SSHG_00963 (Enoyl-CoA hydratase/isomerase), Streptomyces albus

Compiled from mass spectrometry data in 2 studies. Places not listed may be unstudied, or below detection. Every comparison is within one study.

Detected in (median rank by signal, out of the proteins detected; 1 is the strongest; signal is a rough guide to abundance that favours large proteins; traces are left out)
- cultured cells — no. 1400 of 2200 (1 study)

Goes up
- Streptomyces albus cultures grown in test tubes for 1 day; 1 copy of CYP119 vs control strain without CYP119: 3.1-fold (n=6)
- Streptomyces albus cultures grown in test tubes for 1 day; 3 copies of CYP119 vs control strain without CYP119: 3.5-fold (n=6)